NP_001231613.1 (ATP synthase subunit d, mitochondrial) in Sus scrofa

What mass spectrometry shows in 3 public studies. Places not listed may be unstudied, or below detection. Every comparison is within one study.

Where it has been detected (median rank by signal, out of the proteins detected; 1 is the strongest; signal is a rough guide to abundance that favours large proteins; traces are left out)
- skeletal muscle (thigh) [#150 of 1700 (1 study)]
- skeletal muscle (upper arm) [#150 of 1600 (1 study)]
- muscle satellite cells [#640 of 2700 (1 study)]

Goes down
- DMD exon 52 deletion vs wild type, younger than 1 week — skeletal muscle of domestic pigs — 2× (n=4)